Title: Homo sapiens SPTLC2 Serine palmitoyltransferase 2 (entries 1 to 235 of 706)

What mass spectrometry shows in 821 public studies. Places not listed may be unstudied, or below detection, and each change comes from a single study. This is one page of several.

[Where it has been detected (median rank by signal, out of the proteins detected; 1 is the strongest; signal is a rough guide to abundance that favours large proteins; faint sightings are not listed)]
right atrial appendage [no. 320 of 3900 (1 study)]
proximal tubular epithelial cells [no. 790 of 6400 (1 study)]
bladder cancer cell lines [no. 710 of 4900 (1 study)]
soleus muscle [no. 840 of 5800 (1 study)]
SEM cells [no. 1100 of 8100 (1 study)]
bile duct [no. 870 of 4600 (1 study)]
intestinal epithelial cell monolayers [no. 970 of 5500 (1 study)]
LM2 cells [no. 1100 of 7400 (1 study)]
enteroids [no. 1100 of 6300 (1 study)]
midbrain organoids [no. 1100 of 6300 (1 study)]
N/TERT-1 keratinocytes [no. 1200 of 6900 (1 study)]
SW1463 cells [no. 1300 of 8600 (1 study)]
osteoblasts [no. 1200 of 7100 (1 study)]
TEX cells [no. 1200 of 6800 (1 study)]
SNU-C5 cells (Homo sapiens with Escherichia coli) [no. 1500 of 9100 (1 study)]
TT cells [no. 1400 of 8100 (1 study)]
foreskin fibroblasts [no. 1300 of 7200 (1 study)]
D283 Med cells [no. 1500 of 9600 (1 study)]
jejunal enteroids [no. 1300 of 6700 (1 study)]
A1847 cells [no. 1100 of 4400 (1 study)]
KYSE-270 cells [no. 1500 of 8300 (1 study)]
SU.86.86 cells [no. 1500 of 7900 (1 study)]
HBLAK cells [no. 820 of 2400 (1 study)]
GP2d cells [no. 1300 of 6200 (1 study)]
Flp-In T-REx 293 cells [no. 1500 of 8300 (1 study)]
GSC456 glioblastoma stem cells [no. 1400 of 7000 (1 study)]
SNU-C5 cells [no. 1500 of 8000 (1 study)]
MKN45 cells [no. 850 of 2400 (1 study)]
liver sinusoidal endothelial cells [no. 1400 of 6800 (1 study)]
patient-derived tumoroids [no. 1400 of 6600 (1 study)]
SW1990 cells [no. 1500 of 7000 (1 study)]
LS1034 cells [no. 1600 of 7900 (1 study)]
NUGC-4 cells [no. 870 of 2300 (1 study)]
HFE145 cells [no. 880 of 2400 (1 study)]
iPSC-derived endothelial cells [no. 1500 of 6700 (1 study)]
A549 cells (Homo sapiens with Simian adenovirus Y25 with Severe acute respiratory syndrome coronavirus 2) [no. 1500 of 6400 (1 study)]
AML blasts [no. 1400 of 5800 (2 studies)]
MCF7 and T47D cells [no. 1600 of 7400 (1 study)]
LS180 cells [no. 2000 of 11000 (1 study)]
KBM-7 cells [no. 1600 of 7500 (1 study)]
urothelial tumor cells [no. 1200 of 3700 (1 study)]
naive pluripotent stem cells [no. 1300 of 4300 (1 study)]
internal thoracic artery endothelial cells [no. 1100 of 3000 (1 study)]
acute myeloid leukemia cells [no. 1300 of 4300 (1 study)]
IGROV1 cells [no. 1400 of 5200 (1 study)]
brain microvascular endothelial cells [no. 1400 of 4900 (5 studies, 1300 to 1600)]
AsPC-1 cells [no. 1600 of 6700 (1 study)]
IMR-90 cells [no. 1700 of 7500 (1 study)]
endothelial cells [no. 1300 of 4300 (1 study)]
HFFF-TERT fibroblasts (Homo sapiens with Vaccinia virus) [no. 1700 of 6900 (2 studies, 1500 to 1800)]
Calu-3 cells (Homo sapiens with Severe acute respiratory syndrome coronavirus 2) [no. 1700 of 7400 (4 studies, 1600 to 2300)]
cultured breast cell line [no. 1700 of 6900 (1 study)]
HLE-B3 cells [no. 1400 of 4600 (1 study)]
HMC3 cells [no. 1900 of 8100 (2 studies, 1200 to 2500)]
Calu-3 cells [no. 1800 of 7400 (2 studies, 1300 to 2300)]
HT-29 cells [no. 1800 of 7100 (6 studies, 1100 to 2100)]
ovarian clear cell carcinoma cells [no. 1600 of 6100 (1 study)]
induced hepatocytes [no. 1600 of 5900 (1 study)]
low-density neutrophils [no. 1200 of 3200 (1 study)]
urothelial tumoroids [no. 1300 of 3800 (1 study)]
mobilized peripheral blood CD34+ cells [no. 1900 of 8300 (1 study)]
osteosarcoma cells [no. 1800 of 7100 (1 study)]
HFF cells infected with parasites (Toxoplasma gondii with Homo sapiens) [no. 1300 of 4000 (1 study)]
peripheral blood leukemia cells [no. 1600 of 5600 (3 studies, 1500 to 1800)]
T47D cells [no. 1300 of 3800 (7 studies, 1000 to 2600)]
CD4+ T cells [no. 1900 of 7700 (2 studies, 1500 to 2200)]
HFFF-TERT fibroblasts [no. 1800 of 6900 (2 studies, 1500 to 2000)]
pleura [no. 1600 of 5500 (1 study)]
hTERT-BJ-5ta fibroblasts [no. 1000 of 2300 (1 study)]
kidney endothelial cells [no. 2000 of 8500 (1 study)]
OV231 cells [no. 1800 of 7200 (1 study)]
HEK293A cells [no. 1400 of 4400 (1 study)]
OCI-Ly1 cells [no. 1900 of 7900 (1 study)]
PL45 cells [no. 1100 of 2500 (1 study)]
OVCAR-3 cells [no. 2000 of 8700 (2 studies, 1600 to 2400)]
HPAF-II cells [no. 1100 of 2700 (3 studies, 1100 to 1400)]
brain endothelial cells [no. 2000 of 8500 (1 study)]
gastric cancer cell lines [no. 1900 of 7500 (1 study)]
PEO1 cells [no. 1800 of 6300 (1 study)]
A431 cells [no. 1800 of 6200 (4 studies, 1400 to 3000)]
peripheral blood AML blasts [no. 1700 of 5500 (1 study)]
OECM-1 cells [no. 1800 of 6700 (1 study)]
organotypic epidermis [no. 1900 of 6700 (1 study)]
lung tumor [no. 1700 of 5700 (4 studies, 170 to 3300)]
bone marrow mesenchymal stem cells [no. 1700 of 5500 (2 studies, 1200 to 2200)]
HPAC cells [no. 1500 of 4300 (2 studies, 1500 to 1600)]
A549 cells (Homo sapiens with Human adenovirus C serotype 5) [no. 1700 of 5600 (1 study)]
NIH:OVCAR-3 cells [no. 1600 of 4900 (1 study)]
CD8+ CAR-T cells [no. 1900 of 6400 (1 study)]
leukemic stem/progenitor cells [no. 2100 of 7800 (1 study)]
Ishikawa cells [no. 1700 of 5400 (2 studies, 1200 to 2200)]
cholangiocytes [no. 2000 of 7500 (1 study)]
AGS cells [no. 1700 of 5300 (3 studies, 1600 to 1700)]
HaCaT cells (Homo sapiens with Human alphaherpesvirus 1) [no. 1800 of 5800 (1 study)]
giant cell tumor of bone cells [no. 2000 of 7000 (1 study)]
LNCaP AI cells [no. 1900 of 6700 (1 study)]
RT-112 cells [no. 1200 of 2600 (2 studies, 750 to 1700)]
iPSC-derived neuronal cells [no. 2100 of 7600 (1 study)]
induced pluripotent stem cells [no. 2100 of 7500 (16 studies, middle half 1900 to 2400)]
luminal progenitor cells [no. 1800 of 5800 (1 study)]
SK-MEL-147 cells [no. 2100 of 8000 (1 study)]
aortic endothelial cells [no. 1900 of 6100 (2 studies, 1600 to 2200)]
lung endothelial cells [no. 2200 of 8500 (1 study)]
coronary artery endothelial cells [no. 1300 of 3100 (3 studies, 1200 to 2500)]
liver endothelial cells [no. 2200 of 8400 (1 study)]
kidney tubular epithelial cells [no. 2300 of 9200 (1 study)]
KG-1a cells [no. 1900 of 6000 (1 study)]
CD34+ bone marrow cells [no. 1600 of 4100 (1 study)]
cardiac endothelial cells [no. 2200 of 8400 (1 study)]
MUTZ-3 cells [no. 1600 of 4200 (1 study)]
trophectoderm-like cells [no. 2300 of 8600 (1 study)]
lung microvascular endothelial cells [no. 1700 of 4600 (1 study)]
umbilical vein endothelial cells [no. 1900 of 5900 (3 studies, 760 to 1900)]
prostate cancer cells [no. 2300 of 8400 (2 studies, 1400 to 3200)]
PSN1 cells [no. 2300 of 8900 (1 study)]
SW1710 cells [no. 1200 of 2500 (1 study)]
A549-hACE2 cells (Homo sapiens with Severe acute respiratory syndrome coronavirus 2) [no. 2000 of 6700 (1 study)]
CHME3 cells [no. 1500 of 3800 (1 study)]
NALM-6 cells [no. 2200 of 8100 (1 study)]
SK-BR-3 cells [no. 1600 of 4400 (2 studies, 1300 to 2000)]
Panc 10.05 cells [no. 1800 of 5500 (1 study)]
HT-1080 cells [no. 2000 of 6600 (4 studies, 1500 to 2700)]
HFFF2 cells (Homo sapiens with Human betaherpesvirus 5) [no. 2100 of 6800 (1 study)]
Capan-2 cells [no. 1800 of 4900 (1 study)]
blood outgrowth endothelial cells [no. 2300 of 8300 (1 study)]
SKOV3-IP1 cells [no. 2000 of 6300 (1 study)]
A549-hACE2 cells [no. 2100 of 6700 (1 study)]
endothelial colony forming cells [no. 2300 of 8300 (1 study)]
CD4+ CAR-T cells [no. 1800 of 5100 (1 study)]
T24 cells [no. 1700 of 4400 (4 studies, 1500 to 2700)]
HUVEC [no. 2000 of 6300 (6 studies, 1300 to 3000)]
placenta barrier model [no. 2200 of 7000 (1 study)]
T2 cells [no. 1800 of 4700 (1 study)]
HaCaT cells [no. 2400 of 8400 (3 studies, 1800 to 2900)]
BJ-5ta cells [no. 2100 of 6400 (1 study)]
KG-1 cells [no. 2000 of 6000 (1 study)]
SK-OV-3 cells [no. 1800 of 4900 (1 study)]
MEL202 R625G-DEG cells [no. 2300 of 7900 (1 study)]
VM-Cub-1 cells [no. 1300 of 2400 (1 study)]
breast [no. 2200 of 6600 (2 studies, 1300 to 3000)]
hepatic stellate cells [no. 2100 of 6400 (1 study)]
A-498 cells [no. 1900 of 5300 (2 studies, 1700 to 2200)]
glioblastoma cells [no. 2500 of 8700 (2 studies, 2300 to 2600)]
HCT116 cells [no. 2000 of 5700 (29 studies, middle half 1900 to 2400)]
NCI-H1975 cells [no. 2000 of 5500 (2 studies)]
KM12C cells [no. 2200 of 6800 (1 study)]
Caco-2 cells [no. 1900 of 4900 (4 studies, 1400 to 3100)]
OE33 cells [no. 1800 of 4600 (2 studies, 1100 to 2500)]
brain [no. 1900 of 5100 (1 study)]
meibomian gland carcinoma cells [no. 1700 of 3800 (1 study)]
RKO cells [no. 2100 of 5900 (7 studies, 950 to 2700)]
cultured cancer cells [no. 2500 of 8300 (1 study)]
mesenchymal stem cells [no. 1900 of 4800 (4 studies, 910 to 2700)]
fibroblasts (Homo sapiens with Human betaherpesvirus 5) [no. 2300 of 6900 (1 study)]
colon [no. 1800 of 4400 (3 studies, 1800 to 4100)]
SW480 cells [no. 2300 of 6900 (7 studies, 1900 to 2900)]
prostate cancer organoids [no. 2300 of 7100 (1 study)]
DLD-1 cells [no. 2100 of 5600 (6 studies, 1700 to 4400)]
HEL92.1.7 cells [no. 2100 of 5800 (1 study)]
U-937 cells [no. 2200 of 6100 (4 studies, 1900 to 3100)]
OVCAR-8 cells [no. 2200 of 6000 (1 study)]
RMG-1 cells [no. 1400 of 2500 (1 study)]
HAP1 cells [no. 2300 of 7100 (10 studies, middle half 1700 to 2600)]
JJN-3 cells [no. 2600 of 8400 (1 study)]
pancreatic islets [no. 1900 of 4700 (1 study)]
HFF-1 cells (Homo sapiens with Human betaherpesvirus 5) [no. 2000 of 5100 (1 study)]
293T cells [no. 2400 of 7600 (1 study)]
blastocyst [no. 2100 of 5800 (1 study)]
MRC-5 cells [no. 1900 of 4700 (2 studies, 1600 to 2300)]
MRC-5 cells (Homo sapiens with Simian adenovirus Y25 with Severe acute respiratory syndrome coronavirus 2) [no. 2200 of 5900 (1 study)]
THP-1 macrophages (Homo sapiens with Vaccinia virus) [no. 2400 of 7200 (1 study)]
HFF-1 cells [no. 2400 of 7200 (2 studies, 2200 to 2600)]
HPNE cells [no. 2000 of 4900 (1 study)]
nasal mucosa [no. 1800 of 4000 (1 study)]
MEG-01 cells [no. 2400 of 7300 (2 studies, 1400 to 3500)]
urothelial cells (Homo sapiens with BK polyomavirus) [no. 2500 of 7500 (1 study)]
EGI-1 cells [no. 2200 of 5800 (1 study)]
skeletal muscle [no. 2000 of 5100 (1 study)]
HUVEC-CS cells [no. 2200 of 5900 (1 study)]
293T cells (Homo sapiens with Severe acute respiratory syndrome coronavirus 2) [no. 2500 of 7600 (1 study)]
astrocytes [no. 2000 of 4800 (2 studies, 1800 to 2200)]
amniotic fluid cells [no. 1500 of 2700 (1 study)]
renal proximal tubular epithelial cells [no. 2500 of 7500 (1 study)]
fibroblasts (Homo sapiens with human cytomegalovirus) [no. 2300 of 6600 (1 study)]
SCC-25 cells [no. 1600 of 3300 (1 study)]
hTERT RPE-1 cells [no. 2600 of 7800 (2 studies, 1700 to 3400)]
liver [no. 2000 of 5000 (8 studies, middle half 1200 to 3200)]
HMEC-1 cells [no. 1700 of 3300 (1 study)]
BT-549 cells [no. 2500 of 7200 (2 studies, 2000 to 2900)]
1BR3-hTERT cells [no. 2500 of 7400 (1 study)]
lymphoma cell lines [no. 2800 of 9100 (1 study)]
colorectal cancer organoids [no. 2300 of 6200 (3 studies, 1100 to 2500)]
HEL cells [no. 2200 of 5500 (1 study)]
lentoid bodies [no. 2700 of 8700 (1 study)]
NCI-H1568 cells [no. 2500 of 7200 (1 study)]
urothelial cells [no. 2500 of 7500 (1 study)]
BLM cells [no. 2600 of 7700 (1 study)]
HFFF-TERT fibroblasts (Homo sapiens with Human betaherpesvirus 5) [no. 2500 of 7000 (2 studies, 2300 to 2700)]
HEK293 Flp-In cells [no. 2700 of 8400 (1 study)]
dermal fibroblasts [no. 2300 of 6200 (4 studies, 1400 to 3000)]
adipose-derived stem cells [no. 1600 of 3100 (1 study)]
RCC4 cells [no. 2400 of 6300 (1 study)]
esophageal epithelium [no. 1500 of 2500 (1 study)]
renal proximal tubular epithelial cells (Homo sapiens with BK polyomavirus) [no. 2600 of 7500 (1 study)]
synovial membrane [no. 2500 of 7000 (1 study)]
MV4-11 cells [no. 2400 of 6300 (6 studies, 1000 to 2700)]
MCF10A cells [no. 2500 of 6800 (6 studies, 1800 to 3800)]
sonicate fluid [no. 1600 of 2700 (1 study)]
esophagus [no. 2000 of 4600 (4 studies, 1200 to 2400)]
SCaBER cells [no. 2200 of 5400 (1 study)]
mesangial cells [no. 2500 of 6800 (1 study)]
CD34+ hematopoietic stem/progenitor cells [no. 2600 of 7000 (1 study)]
U-87 MG cells [no. 2700 of 7900 (2 studies, 2400 to 3000)]
BE(2)-C cells [no. 2300 of 5400 (2 studies, 1400 to 3100)]
AML cells [no. 2300 of 5800 (4 studies, 1200 to 3600)]
BJ fibroblasts [no. 1500 of 2500 (1 study)]
ARPE-19 cells [no. 2500 of 6600 (2 studies, 1900 to 3100)]
OCI-AML2 cells [no. 2200 of 5200 (2 studies, 1700 to 2800)]
UM-UC-3 cells [no. 1700 of 3100 (1 study)]
pluripotent stem cells [no. 2300 of 5600 (1 study)]
CFPAC-1 cells [no. 1500 of 2300 (1 study)]
LS174T cells [no. 2100 of 4700 (2 studies, 2100 to 2200)]
MCF-7 cells [no. 2300 of 5400 (24 studies, middle half 1800 to 2500)]
diffuse intrinsic pontine glioma cells [no. 1900 of 3800 (1 study)]
iPSC-derived cardiomyocytes [no. 2500 of 6500 (3 studies, 2000 to 2900)]
breast cell lines [no. 1500 of 2300 (1 study)]
iPSC-derived neural cells [no. 2800 of 8300 (1 study)]
hepatic progenitor cells [no. 1800 of 3400 (1 study)]
intrahepatic cholangiocarcinoma cell lines [no. 1600 of 2700 (1 study)]
iPSC-derived macrophages [no. 2700 of 7200 (2 studies, 2300 to 3000)]
COR-L24 cells [no. 2900 of 8500 (1 study)]
A549-ACE2 cells [no. 2400 of 5700 (2 studies, 1500 to 3200)]
epithelial cells [no. 1700 of 2900 (1 study)]
retinal pigment epithelium [no. 2700 of 7100 (1 study)]
DAOY cells [no. 2400 of 5900 (2 studies, 1800 to 3000)]